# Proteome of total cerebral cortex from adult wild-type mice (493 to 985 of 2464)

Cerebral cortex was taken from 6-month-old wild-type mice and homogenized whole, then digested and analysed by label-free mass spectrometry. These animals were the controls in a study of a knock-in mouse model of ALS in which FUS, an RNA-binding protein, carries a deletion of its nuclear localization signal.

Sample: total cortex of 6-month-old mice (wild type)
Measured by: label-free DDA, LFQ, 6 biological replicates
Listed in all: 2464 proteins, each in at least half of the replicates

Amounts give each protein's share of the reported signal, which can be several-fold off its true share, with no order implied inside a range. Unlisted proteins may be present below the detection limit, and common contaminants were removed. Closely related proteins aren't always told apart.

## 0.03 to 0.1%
Capzb [P47757]
Sars1 [P26638]
Slc25a22 [Q9D6M3]
Wdr7 [Q920I9]

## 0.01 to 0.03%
Abhd12 [Q99LR1]
Abi1 [Q8CBW3]
Ablim2 [Q8BL65]
Abr [Q5SSL4]
Acaa2 [Q8BWT1]
Acadl [P51174]
Acat2 [Q8CAY6]
Acot13 [Q9CQR4]
Acsbg1 [Q99PU5]
Acsl6 [Q91WC3]
Actn2 [Q9JI91]
Actr1b [Q8R5C5]
Actr3b [Q641P0]
Adam22 [Q9R1V6]
Add3 [Q9QYB5]
Adh5 [P28474]
Adss2 [P46664]
Ahcy [P50247]
Ahsa1 [Q8BK64]
Ak3 [Q9WTP7]
Akr1b1 [P45376]
Alcam [Q61490]
Aldh1a1 [P24549]
Aldh7a1 [Q9DBF1]
Ank3 [G5E8K5]
Anks1b [Q8BIZ1]
Anp32a [O35381]
Anxa7 [Q07076]
Ap3b2 [Q9JME5]
Ap3d1 [O54774]
Apoa1 [Q00623]
Apoe [P08226]
Apoo [Q9DCZ4]
App [P12023]
Arfgap1 [Q9EPJ9]
Arhgap1 [Q5FWK3]
Arpc2 [Q9CVB6]
Arpc3 [Q9JM76]
Arpc4 [P59999]
Arpc5 [Q9CPW4]
Arpc5l [Q9D898]
Asap1 [Q9QWY8]
Asrgl1 [Q8C0M9]
Ass1 [P16460]
Atcay [Q8BHE3]
Atl1 [Q8BH66]
Atox1 [O08997]
Atp1b2 [P14231]
Atp1b3 [P97370]
Atp2b4 [Q6Q477]
Atp5f1e [P56382]
Atp5if1 [O35143]
Atp5mf [P56135]
Atp5mg [Q9CPQ8]
Atp5mk [Q78IK2]
Atp6v1f [Q9D1K2]
Atp6v1g2 [Q9WTT4]
Atp8a1 [P70704]
Bdh1 [Q80XN0]
Begain [Q68EF6]
Blmh [Q8R016]
Bphl [Q8R164]
Bpnt1 [Q9Z0S1]
Bsg [P18572]
Cadm1 [Q8R5M8]
Cadm4 [Q8R464]
Calb2 [Q08331]
Camk1d [Q8BW96]
Camk2d [Q6PHZ2]
Camk2g [Q923T9]
Capn2 [O08529]
Caprin1 [Q60865]
Cask [O70589]
Caskin1 [Q6P9K8]
Cct7 [P80313]
Cd200 [O54901]
Cd47 [Q61735]
Cd9 [P40240]
Cdc37 [Q61081]
Cdh13 [Q9WTR5]
Cdh2 [P15116]
Cdk5 [P49615]
Cds2 [Q99L43]
Celf2 [Q9Z0H4]
Cenpv [Q9CXS4]
Cep170b [Q80U49]
Cfl2 [P45591]
Chchd3 [Q9CRB9]
Chchd6 [Q91VN4]
Chmp4b [Q9D8B3]
Ckap5 [A2AGT5]
Clasp2 [Q8BRT1]
Cldn11 [Q60771]
Clip2 [Q9Z0H8]
Clu [Q06890]
Cmpk1 [Q9DBP5]
Cndp2 [Q9D1A2]
Cntnap1 [O54991]
Cops2 [P61202]
Cops4 [O88544]
Coro2b [Q8BH44]
Cotl1 [Q9CQI6]
Cox7c [P17665]
Cpe [Q00493]
Cpne6 [Q9Z140]
Cryab [P23927]
Crym [O54983]
Csnk2b [P67871]
Ctsb [P10605]
Cyb5b [Q9CQX2]
Cyb5r3 [Q9DCN2]
Cycs [P62897]
Dbi [P31786]
Dbnl [Q62418]
Dctn4 [Q8CBY8]
Ddb1 [Q3U1J4]
Ddt [O35215]
Ddx1 [Q91VR5]
Ddx39b [Q9Z1N5]
Ddx3x/D1Pas1 [Q62167]
Dhx9 [O70133]
Diras2 [Q5PR73]
Dlg3 [P70175]
Dmtn [Q9WV69]
Dnaja1 [P63037]
Dnaja2 [Q9QYJ0]
Dnajc5 [P60904]
Dpp10 [Q6NXK7]
Dpp6 [Q9Z218]
Dusp3 [Q9D7X3]
Dync1i1 [O88485]
Dync1li1 [Q8R1Q8]
Dync1li2 [Q6PDL0]
Dynlrb1 [P62627]
Echs1 [Q8BH95]
Eci1 [P42125]
Eef1d [P57776]
Eif4h [Q9WUK2]
Eif5a [P63242]
Elavl1 [P70372]
Eloc [P83940]
Ensa [P60840]
Epb41l2 [O70318]
Epn1 [Q80VP1]
Eprs1 [Q8CGC7]
Eps15l1 [Q60902]
Erc2 [Q6PH08]
Erh [P84089]
Ermn [Q5EBJ4]
Esd [Q9R0P3]
Etfa [Q99LC5]
Etfb [Q9DCW4]
Etfdh [Q921G7]
Fabp3 [P11404]
Fabp5 [Q05816]
Fahd2a [Q3TC72]
Fbxo2 [Q80UW2]
Fkbp2 [P45878]
Flot2 [Q60634]
Fus [P56959]
G3bp2 [P97379]
Gad2 [P48320]
Ganab [Q8BHN3]
Gdap1l1 [Q8VE33]
Get3 [O54984]
Git1 [Q68FF6]
Gja1 [P23242]
Glo1 [Q9CPU0]
Gltp [Q9JL62]
Gmfb [Q9CQI3]
Gnas [P63094]
Gnb1 [P62874]
Gnb5 [P62881]
Gng12 [Q9DAS9]
Gng3 [P63216]
Gng7 [Q61016]
Gpd1l [Q3ULJ0]
Gprin1 [Q3UNH4]
Grb2 [Q60631]
Grhpr [Q91Z53]
Grm3 [Q9QYS2]
Gsk3b [Q9WV60]
Gsn [P13020]
H1-0 [P10922]
H2az2/H2az1 [Q3THW5]
Hadhb [Q99JY0]
Hagh [Q99KB8]
Hapln1 [Q9QUP5]
Hdgf [P51859]
Hdhd2 [Q3UGR5]
Hepacam [Q640R3]
Hmgb1 [P63158]
Hmox2 [O70252]
Hnrnpa0 [Q9CX86]
Hnrnpab [Q99020]
Hnrnpc [Q9Z204]
Hnrnpdl [Q9Z130]
Hnrnpul2 [Q00PI9]
Hp1bp3 [Q3TEA8]
Hspa1a/Hspa1b [Q61696]
Hspa2 [P17156]
Hspg2 [Q05793]
Hyou1 [Q9JKR6]
Iars2 [Q8BIJ6]
Icam5 [Q60625]
Idh1 [O88844]
Idh2 [P54071]
Impa1 [O55023]
Ipo5 [Q8BKC5]
Iqsec1 [Q8R0S2]
Itpa [Q9D892]
Itpka [Q8R071]
Itpr1 [P11881]
Kcnab2 [P62482]
Kgd4 [Q9CQX8]
Khsrp [Q3U0V1]
Kiaa0513 [Q8R0A7]
Kif21a [Q9QXL2]
Kif2a [P28740]
Kif5c [P28738]
L1cam [P11627]
Lamb2 [Q61292]
Lamc1 [P02468]
Lancl2 [Q9JJK2]
Lap3 [Q9CPY7]
Lgalsl [Q8VED9]
Lgi1 [Q9JIA1]
Lin7a [Q8JZS0]
Lmnb2 [P21619]
Lonp1 [Q8CGK3]
Lrp1 [Q91ZX7]
Lrpprc [Q6PB66]
Lta4h [P24527]
Lypla2 [Q9WTL7]
Macroh2a2 [Q8CCK0]
Madd [Q80U28]
Maoa [Q64133]
Maob [Q8BW75]
Map2k4 [P47809]
Map4 [P27546]
Mapre2 [Q8R001]
Me1 [P06801]
Me3 [Q8BMF3]
Mecp2 [Q9Z2D6]
Msn [P26041]
Mtco1 [P00397]
Mtor [Q9JLN9]
Mx1 [P09922]
Myl12b [Q3THE2]
Myo18a [Q9JMH9]
Nap1l1 [P28656]
Nap1l4 [Q78ZA7]
Nars1 [Q8BP47]
Naxd [Q9CZ42]
Naxe [Q8K4Z3]
Nbea [Q9EPN1]
Ncam2 [O35136]
Ndrg1 [Q62433]
Ndrg3 [Q9QYF9]
Ndufa12 [Q7TMF3]
Ndufa2 [Q9CQ75]
Ndufa6 [Q9CQZ5]
Ndufa7 [Q9Z1P6]
Ndufb1 [P0DN34]
Ndufb11 [O09111]
Ndufb3 [Q9CQZ6]
Ndufb4 [Q9CQC7]
Ndufb5 [Q9CQH3]
Ndufb6 [Q3UIU2]
Ndufb7 [Q9CR61]
Ndufs5 [Q99LY9]
Ndufs7 [Q9DC70]
Nebl [Q9DC07]
Necap1 [Q9CR95]
Negr1 [Q80Z24]
Nherf1 [P70441]
Nipsnap2 [O55126]
Nme2 [Q01768]
Nono [Q99K48]
Nptxr [Q99J85]
Nrgn [P60761]
Nsfl1c [Q9CZ44]
Nudc [O35685]
Nudt3 [Q9JI46]
Nutf2 [P61971]
Oat [P29758]
Ogt [Q8CGY8]
Ola1 [Q9CZ30]
Olfm1 [O88998]
Omg [Q63912]
Pabpc1 [P29341]
Pacs1 [Q8K212]
Pafah1b1 [P63005]
Pafah1b2 [Q61206]
Pak2 [Q8CIN4]
Pals2 [Q9JLB0]
Pcbp2 [Q61990]
Pcca [Q91ZA3]
Pcsk1n [Q9QXV0]
Pdcd6ip [Q9WU78]
Pde1b [Q01065]
Pde2a [Q922S4]
Pdia4 [P08003]
Pdia6 [Q922R8]
Pdxp [P60487]
Pfkl [P12382]
Pgm1 [Q9D0F9]
Pgm2l1 [Q8CAA7]
Pgp [Q8CHP8]
Phactr1 [Q2M3X8]
Phb2 [O35129]
Pi4ka [E9Q3L2]
Pin1 [Q9QUR7]
Pip4k2b [Q80XI4]
Pip5k1c [O70161]
Plpbp [Q9Z2Y8]
Pls3 [Q99K51]
Ppa2 [Q91VM9]
Ppfia3 [P60469]
Ppib [P24369]
Ppid [Q9CR16]
Ppm1h [Q3UYC0]
Ppme1 [Q8BVQ5]
Ppp1cc [P63087]
Ppp1r1b [Q60829]
Ppp1r7 [Q3UM45]
Ppp1r9b [Q6R891]
Ppp2r5e [Q61151]
Ppp3cb [P48453]
Ppp5c [Q60676]
Prdx3 [P20108]
Prdx4 [O08807]
Prep [Q9QUR6]
Prkaca [P05132]
Prkar2a [P12367]
Prkce [P16054]
Prkcsh [O08795]
Prpf19 [Q99KP6]
Prrt2 [E9PUL5]
Prxl2a [Q9CYH2]
Psip1 [Q99JF8]
Psma1 [Q9R1P4]
Psma2 [P49722]
Psma6 [Q9QUM9]
Psmb1 [O09061]
Psmb4 [P99026]
Psmc1 [P62192]
Psmc2 [P46471]
Psmc3 [O88685]
Psmc4 [P54775]
Psmc5 [P62196]
Psmc6 [P62334]
Psmd1 [Q3TXS7]
Psmd11 [Q8BG32]
Psmd13 [Q9WVJ2]
Psmd2 [Q8VDM4]
Psmd7 [P26516]
Ptges3 [Q9R0Q7]
Ptk2b [Q9QVP9]
Ptms [Q9D0J8]
Ptpa [P58389]
Ptprd [Q64487]
Purb [O35295]
Pygm [Q9WUB3]
Rab10 [P61027]
Rab18 [P35293]
Rab5a [Q9CQD1]
Rack1 [P68040]
Rad23b [P54728]
Rala [P63321]
Ranbp1 [P34022]
Rap1gap [A2ALS5]
Rap2b [P61226]
Rasal1 [Q9Z268]
Rbmxl1 [Q91VM5]
Rcn2 [Q8BP92]
Reep5 [Q60870]
Rgs7 [O54829]
Rhoa/Rhoc [Q9QUI0]
Rhob [P62746]
Rhog [P84096]
Rida [P52760]
Rock2 [P70336]
Rpl10a [P53026]
Rpl11 [Q9CXW4]
Rpl12 [P35979]
Rpl17 [Q9CPR4]
Rpl23a [P62751]
Rpl27a [P14115]
Rpl3 [P27659]
Rpl31 [P62900]
Rpl4 [Q9D8E6]
Rpl6 [P47911]
Rpl7 [P14148]
Rpl7a [P12970]
Rplp1 [P47955]
Rpn1 [Q91YQ5]
Rps19 [Q9CZX8]
Rps2 [P25444]
Rps20 [P60867]
Rps25 [P62852]
Rps3 [P62908]
Rps3a [P97351]
Rps4x [P62702]
Rps6 [P62754]
Rps8 [P62242]
Rps9 [Q6ZWN5]
Rpsa [P14206]
Rtcb [Q99LF4]
Rufy3 [Q9D394]
Ryr2 [E9Q401]
Samm50 [Q8BGH2]
Scamp1 [Q8K021]
Scamp5 [Q9JKD3]
Scn2a [B1AWN6]
Sec22b [O08547]
Septin2 [P42208]
Septin4 [P28661]
Septin9 [Q80UG5]
Serbp1 [Q9CY58]
Set [Q9EQU5]
Sfxn1 [Q99JR1]
Sgip1 [Q8VD37]
Shank2 [Q80Z38]
Shank3 [Q4ACU6]
Slc17a7 [Q3TXX4]
Slc1a4 [O35874]
Slc25a11 [Q9CR62]
Slc2a1 [P17809]
Slc2a3 [P32037]
Slc32a1 [O35633]
Slc4a10 [Q5DTL9]
Slc6a1 [P31648]
Slc6a11 [P31650]
Smap1 [Q91VZ6]
Snap47 [Q8R570]
Snd1 [Q78PY7]
Snx2 [Q9CWK8]
Sorbs2 [Q3UTJ2]
Spr [Q64105]
Sptb [P15508]
Srr [Q9QZX7]
St13 [Q99L47]
Stam [P70297]
Strap [Q9Z1Z2]
Stx12 [Q9ER00]
Suclg1 [Q9WUM5]
Sugt1 [Q9CX34]
Syncrip [Q7TMK9]
Syngr1 [O55100]
Syngr3 [Q8R191]
Synm [Q70IV5]
Tardbp [Q921F2]
Tceal5 [Q8CCT4]
Tf [Q921I1]
Thop1 [Q8C1A5]
Tln2 [Q71LX4]
Tmpo [Q61029]
Tollip [Q9QZ06]
Tom1l2 [Q5SRX1]
Tpm1 [P58771]
Tpp2 [Q64514]
Tppp3 [Q9CRB6]
Trim2 [Q9ESN6]
Trim28 [Q62318]
Tst [P52196]
Ttyh1 [Q9D3A9]
Twf1 [Q91YR1]
Txnl1 [Q8CDN6]
Ube2l3 [P68037]
Ube2o [Q6ZPJ3]
Ube2v1 [Q9CZY3]
Uchl3/Uchl4 [Q9JKB1]
Ugp2 [Q91ZJ5]
Uqcr10 [Q8R1I1]
Uqcrq [Q9CQ69]
Usp14 [Q9JMA1]
Usp48 [Q3V0C5]
Vamp1 [Q62442]
Vcan [Q62059]
Vcl [Q64727]
Vdac3 [Q60931]
Vps26b [Q8C0E2]
Vps29 [Q9QZ88]
Wars1 [P32921]
Wasf1 [Q8R5H6]
Wbp2 [P97765]
Wdr37 [Q8CBE3]
Yars1 [Q91WQ3]